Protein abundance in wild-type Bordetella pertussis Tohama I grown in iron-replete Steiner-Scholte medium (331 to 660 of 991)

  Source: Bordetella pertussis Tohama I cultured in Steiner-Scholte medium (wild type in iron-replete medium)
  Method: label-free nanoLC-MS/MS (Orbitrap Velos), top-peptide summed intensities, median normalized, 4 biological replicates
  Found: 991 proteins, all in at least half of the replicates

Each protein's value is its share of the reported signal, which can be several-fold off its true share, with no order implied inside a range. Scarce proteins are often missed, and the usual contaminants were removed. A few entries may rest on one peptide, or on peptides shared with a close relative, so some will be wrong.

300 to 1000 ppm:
Symbol	Description
accA	Acetyl-coenzyme A carboxylase carboxyl transferase subunit alpha
acrB	Efflux pump membrane transporter
adk	Adenylate kinase
ahpD	Alkyl hydroperoxide reductase AhpD
argF	Ornithine carbamoyltransferase
argH	Argininosuccinate lyase
argS	Arginine--tRNA ligase
aroC	Chorismate synthase
arsC	Arsenate reductase
atpH	ATP synthase subunit delta
basR	Response regulator protein
BP0116	DUF1840 family protein
BP0121	Probable extracellular solute-binding protein
BP0162	Membrane protein
BP0190	Probable orn/arg/lys decarboxylase
BP0208	Oxidoreductase
BP0385	Exported protein
BP0454	Exported protein
BP0529	Autotransporter
BP0558	Amino acid-binding periplasmic protein
BP0561	Exported protein
BP0624	Substrate-CoA ligase
BP0628	Pyruvate dehydrogenase E1 beta subunit
BP0634	Probable acyl-CoA dehydrogenase
BP0641	Exported protein
BP0700	3-deoxy-D-manno-octulosonate 8-phosphate phosphatase KdsC
BP0718	Carboxyvinyl-carboxyphosphonate phosphorylmutase
BP0900	Probable oxidoreductase
BP0991	Two-component response regulator
BP1005	DUF3141 domain-containing protein
BP1175	Exported protein
BP1204	TIM-barrel domain-containing protein
BP1305	Formyl-CoA transferase
BP1359	Mandelate racemase
BP1360	2-dehydropantoate 2-reductase
BP1445	Probable acyl-CoA dehydrogenase
BP1446	3-hydroxyisobutyryl-CoA hydrolase
BP1467	Iron-sulfur cluster carrier protein
BP1535	Thiamine-pyrophosphate-requiring enzyme
BP1605	Iron binding protein
BP1702	Probable enoyl-CoA hydratase/isomerase
BP1728	Glutaredoxin
BP1738	UPF0337 protein BP1738
BP1838	Exported protein
BP1843	Endoribonuclease L-PSP/chorismate mutase-like domain-containing protein
BP1852	Glutamine-binding periplasmic protein
BP2075	Efflux system inner membrane protein
BP2076	Efflux pump membrane transporter
BP2197	Ancillary SecYEG translocon subunit
BP2213	GatB/YqeY domain-containing protein
BP2291	D-malate dehydrogenase (decarboxylating)
BP2304	2-hydroxyacid dehydrogenase
BP2307	Conserved ATP-binding protein
BP2336	Probable Fe(2+)-trafficking protein
BP2377	AMP-binding protein
BP2397	Glutathione import ATP-binding protein GsiA
BP2398	Isoaspartyl peptidase
BP2403	Electron transfer flavoprotein-ubiquinone oxidoreductase
BP2534	Exported protein
BP2549	Sugar transport protein
BP2564	Lipoprotein
BP2693	Glutathione hydrolase proenzyme
BP2757	Cold shock-like protein CspA
BP2784	Homoserine dehydrogenase
BP2785	Aminotransferase
BP2799	Probable geranyltranstransferase
BP2810	Hydrolase
BP2889	C'cytochrome
BP2909	Protease TldD
BP2916	Nucleotide-binding protein BP2916
BP2927	Integral membrane protein
BP2936	Exported protein
BP2964	Metalloprotease PmbA
BP3047	Cell division protein ZapA
BP3128	Tetratricopeptide repeat protein
BP3131	Oxygenase
BP3218	Membrane protein
BP3276	PDZ domain-containing protein
BP3277	enoyl-CoA hydratase
BP3321	Amidase
BP3345	TolR-like translocation protein
BP3420	Serine/threonine dehydratase
BP3467	Exported protein
BP3568	Exported protein
BP3575	Exported protein
BP3650	Cytochrome C
BP3776	MttA/Hcf106 family protein
bvgS	Virulence sensor protein BvgS
carA	Carbamoyl phosphate synthase small chain
cpoB	Cell division coordinator CpoB
cya	Bifunctional hemolysin/adenylate cyclase
cyoA	Ubiquinol oxidase subunit 2
cysM	Cysteine synthase
ddl	D-alanine--D-alanine ligase
dsbD	Thiol:disulfide interchange protein DsbD
dut	Deoxyuridine 5'-triphosphate nucleotidohydrolase
fabH	Beta-ketoacyl-[acyl-carrier-protein] synthase III
fbp	Fructose-1,6-bisphosphatase class 1
fimB	Chaperone protein FimB/FhaD
ftsZ	Cell division protein FtsZ
gatA	Glutamyl-tRNA(Gln) amidotransferase subunit A
gatB	Aspartyl/glutamyl-tRNA(Asn/Gln) amidotransferase subunit B
gcdH	glutaryl-CoA dehydrogenase (ETF)
glnB	Nitrogen regulatory protein
gltB	Glutamate synthase [NADPH] large chain
gltX	Glutamate--tRNA ligase
goaG	4-aminobutyrate aminotransferase
gor	Glutathione reductase
gpmA	2,3-bisphosphoglycerate-dependent phosphoglycerate mutase
guaA	GMP synthase [glutamine-hydrolyzing]
gyrB	DNA gyrase subunit B
hemB	Delta-aminolevulinic acid dehydratase
hisF	Imidazole glycerol phosphate synthase subunit HisF
hslU	ATP-dependent protease ATPase subunit HslU
ileS	Isoleucine--tRNA ligase
ilvE	Branched-chain-amino-acid aminotransferase
ilvG	Acetolactate synthase large subunit
iscS	Cysteine desulfurase IscS
ispB	Octaprenyl diphosphate synthase
lepA	Elongation factor 4
leuC	3-isopropylmalate dehydratase large subunit
leuD2	3-isopropylmalate dehydratase small subunit 2
lysA	Diaminopimelate decarboxylase
minC	Probable septum site-determining protein MinC
mmsB	3-hydroxyisobutyrate dehydrogenase
moaC	Cyclic pyranopterin monophosphate synthase
moeA	Molybdopterin molybdenumtransferase
murC	UDP-N-acetylmuramate--L-alanine ligase
murE	Multifunctional fusion protein
nspC	Carboxynorspermidine/carboxyspermidine decarboxylase
nuoC	NADH-quinone oxidoreductase subunit C
nuoD	NADH-quinone oxidoreductase subunit D
nuoE	Respiratory-chain NADH dehydrogenase I, 24 kDa subunit
nuoF	NADH-quinone oxidoreductase subunit F
nusG	Transcription termination/antitermination protein NusG
ompQ	Outer membrane porin protein OmpQ
panD	Aspartate 1-decarboxylase
parA	ParA family protein
parB	Probable chromosome partitioning protein ParB
pepN	Aminopeptidase N
petB	Cytochrome b
phbB	Acetoacetyl-CoA reductase
pheA	Bifunctional chorismate mutase/prephenate dehydratase
plsY	Glycerol-3-phosphate acyltransferase
ppk	Polyphosphate kinase
prlC	oligopeptidase A
ptxA	Pertussis toxin subunit 1
ptxC	Pertussis toxin subunit 3
putA	Bifunctional protein PutA
pyrB	Aspartate carbamoyltransferase
pyrC	Dihydroorotase
ribF	Riboflavin biosynthesis protein
rplC	Large ribosomal subunit protein uL3
rplM	Large ribosomal subunit protein uL13
rplY	Large ribosomal subunit protein bL25
rpmB	Large ribosomal subunit protein bL28
rpoP	Nitrogen regulatory IIA protein
rpsU	Small ribosomal subunit protein bS21
secD	Protein translocase subunit SecD
secG	Protein-export membrane protein SecG
secY	Protein translocase subunit SecY
suhB	Inositol-1-monophosphatase
surA	Chaperone SurA
tal	Transaldolase
thiC	Phosphomethylpyrimidine synthase
thrC	Threonine synthase
thrS	Threonine--tRNA ligase
tktA	Transketolase
tolQ	Tol-Pal system protein TolQ
trpA	Tryptophan synthase alpha chain
trpB	Tryptophan synthase beta chain
trpC	Indole-3-glycerol phosphate synthase
trpS	Tryptophan--tRNA ligase
trxC	Thioredoxin 2
typA	Large ribosomal subunit assembly factor BipA
upp	Uracil phosphoribosyltransferase
wbpP	Capsular polysaccharide biosynthesis protein

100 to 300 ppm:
Gene name	Name
accD	Acetyl-coenzyme A carboxylase carboxyl transferase subunit beta
argD1	Acetylornithine aminotransferase 1
BP0132	Membrane protein
BP0301	ABC transporter substrate binding protein
BP0354	Probable ornithine cyclodeaminase
BP0403	Exported protein
BP0465	Probable aldehyde dehydrogenase
BP0502	Integrase
BP0516	Lipoprotein
BP0596	TRAP transporter small permease protein
BP0635	Probable enoyl-CoA hydratase
BP0659	Probable zinc-binding dehydrogenase
BP0663	Uncharacterized protein
BP0664	Exported protein
BP0721	Probable aminotransferase
BP0732	Exported protein
BP0744	Transcriptional regulator
BP0870	Exported protein
BP0964	3-methylmercaptopropionyl-CoA dehydrogenase
BP1012	MerR family transcriptional regulator
BP1066	Barstar (barnase inhibitor) domain-containing protein
BP1103	Probable short chain dehydrogenase
BP1163	Probable short-chain dehydrogenase
BP1244	Pseudouridine synthase
BP1296	Lipoprotein
BP1320	Pyridoxal phosphate homeostasis protein
BP1480	Exported protein
BP1506	Exported protein
BP1550	Nucleoid-associated protein BP1550
BP1561	Exported protein
BP1581	Oxidoreductase
BP1613	Probable LysR-family transcriptional regulator
BP1722	Predicted 3'-5' exonuclease PolB-like domain-containing protein
BP1746	Peptidoglycan-binding protein
BP1806	MGS-like domain-containing protein
BP1845	Folate-binding protein
BP2012	DUF2863 family protein
BP2017	Haloacid-type dehydrogenase
BP2058	Tautomerase
BP2378	Transferase
BP2396	Glutathione-binding protein GsiB
BP2471	Replication-associated recombination protein A
BP2491	Cytochrome
BP2652	Exported protein
BP2726	Oxidoreductase
BP2743	ABC transport protein, ATP-binding component
BP2750	Lipoprotein
BP2767	UPF0434 protein BP2767
BP2948	Riboflavin biosynthesis protein RibD
BP3136	Sulfatase
BP3238	Glycosyl transferase
BP3268	peptidoglycan lytic exotransglycosylase
BP3302	Uncharacterized protein
BP3320	Cysteine dioxygenase
BP3344	Proline-rich inner membrane protein
BP3403	UTP--glucose-1-phosphate uridylyltransferase
BP3465	Activator of Hsp90 ATPase homologue 1/2-like C-terminal domain-containing protein
BP3483	Haloacid dehalogenase-like hydrolase
BP3528	Cys/Met metabolism PLP-dependent enzyme
BP3543	D-isomer specific 2-hydroxyacid dehydrogenase
BP3571	branched-chain-amino-acid transaminase
BP3599	Protein-L-isoaspartate O-methyltransferase
BP3731	Uncharacterized protein
BP3734	SCO1/SenC family protein
BP3752	Transposase and inactivated derivatives
BP3809	8-oxo-dGTP diphosphatase
BP3827	Exported protein
BP3830	Amino acid ABC transporter permease protein
BP3870	Probable aminotransferase
bplC	Lipopolysaccharide biosynthesis protein
clpX	ATP-dependent Clp protease ATP-binding subunit ClpX
corC	Magnesium and cobalt efflux protein CorC
cydA	Cytochrome D ubiquinol oxidase subunit I
cyoB	Ubiquinol oxidase polypeptide I
cysS	Cysteine--tRNA ligase
dadA	D-amino acid dehydrogenase small subunit
def2	Peptide deformylase 2
era	GTPase Era
fahA	fumarylacetoacetase
fhaC	Filamentous hemagglutinin transporter protein FhaC
fimC	Outer membrane usher protein FimC
folD1	Bifunctional protein FolD 1
ftsE	Cell division ATP-binding protein FtsE
ftsH	ATP-dependent zinc metalloprotease FtsH
fumC	Fumarate hydratase class II
gcvH	Glycine cleavage system H protein
ggt	Glutathione hydrolase proenzyme
glnS	Glutamine--tRNA ligase
gloB	Hydroxyacylglutathione hydrolase
glyQ	Glycine--tRNA ligase alpha subunit
gmk	Guanylate kinase
grxC	Glutaredoxin
gshB	Glutathione synthetase
gst	Glutathione S-transferase
hemC	Porphobilinogen deaminase
hisD	Histidinol dehydrogenase
hisG	ATP phosphoribosyltransferase
hisH	Imidazole glycerol phosphate synthase subunit HisH
hisZ	ATP phosphoribosyltransferase regulatory subunit
hmgcL	hydroxymethylglutaryl-CoA lyase
hslO	33 kDa chaperonin
ilvA	L-threonine dehydratase
ilvI	Acetolactate synthase
iscU	Iron-sulfur cluster assembly scaffold protein IscU
kdsA	2-dehydro-3-deoxyphosphooctonate aldolase
ligA	DNA ligase
lldD	L-lactate dehydrogenase
lptD	LPS-assembly protein LptD
lptE	LPS-assembly lipoprotein LptE
lpxB	Lipid-A-disaccharide synthase
minE	Cell division topological specificity factor
murD	UDP-N-acetylmuramoylalanine--D-glutamate ligase
murG	UDP-N-acetylglucosamine--N-acetylmuramyl-(pentapeptide) pyrophosphoryl-undecaprenol N-acetylglucosamine transferase
nadE	Glutamine-dependent NAD(+) synthetase
ndh	NADH dehydrogenase
nrdA	Ribonucleoside-diphosphate reductase
nuoB	NADH-quinone oxidoreductase subunit B
nuoH	NADH-quinone oxidoreductase subunit H
nuoJ	NADH-quinone oxidoreductase subunit J
nuoL	NADH-ubiquinone oxidoreductase, chain L
nuoN	NADH-quinone oxidoreductase subunit N
paaG	Probable enoyl-CoA hydratase
paaK	Phenylacetate-coenzyme A ligase
panC	Pantothenate synthetase
parE	DNA topoisomerase 4 subunit B
pcnB	Poly(A) polymerase I
pdxH	Pyridoxine/pyridoxamine 5'-phosphate oxidase
pgi	Glucose-6-phosphate isomerase
pgm	Phosphoglucomutase
polA	DNA polymerase I
proA	Gamma-glutamyl phosphate reductase
pssA	CDP-diacylglycerol--serine O-phosphatidyltransferase
purC	Phosphoribosylaminoimidazole-succinocarboxamide synthase
purD	Phosphoribosylamine--glycine ligase
pyrF	Orotidine 5'-phosphate decarboxylase
rbfA	Ribosome-binding factor A
rfaE	ADP-heptose synthase
ribB	3,4-dihydroxy-2-butanone 4-phosphate synthase
ribH	6,7-dimethyl-8-ribityllumazine synthase
rpe	Ribulose-phosphate 3-epimerase
rph	Ribonuclease PH
rpsN	Small ribosomal subunit protein uS14
rsfS	Ribosomal silencing factor RsfS
rsmH	Ribosomal RNA small subunit methyltransferase H
ruvB	Holliday junction branch migration complex subunit RuvB
srpH	serine O-acetyltransferase
tmk	Thymidylate kinase
trpD	Anthranilate phosphoribosyltransferase
tyrS	Tyrosine--tRNA ligase
ubiK	Ubiquinone biosynthesis accessory factor UbiK
ugpQ	Glycerophosphoryl diester phosphodiesterase
uvrA	UvrABC system protein A
zapD	Cell division protein ZapD